Title: SAUSA300_2339 GAF domain-containing protein in Staphylococcus aureus [A0A0H2XKD5]

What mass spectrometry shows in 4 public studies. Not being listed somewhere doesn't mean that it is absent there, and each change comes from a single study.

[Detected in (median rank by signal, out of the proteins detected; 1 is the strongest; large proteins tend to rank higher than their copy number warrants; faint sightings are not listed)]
* cultured cells	no. 1000 of 1600 (2 studies, 750 to 1300)

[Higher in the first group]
* 6 h vs 3 h of growth, in cells of Staphylococcus aureus USA300 LAC grown in TSB: 1.6-fold (n=4)
* 16 h vs 3 h of growth, in cells of Staphylococcus aureus USA300 LAC grown in TSB: 1.6-fold (n=4)

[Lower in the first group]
* 500 µM 2,2-dipyridyl (6 h) vs untreated, in Staphylococcus aureus USA300 LAC wild-type cells grown in TSB: 2-fold (n=3)
* 6 µM L15 (5 h) vs DMSO, in Staphylococcus aureus USA300 Lac (JE2) cells: 1.5-fold (n=4)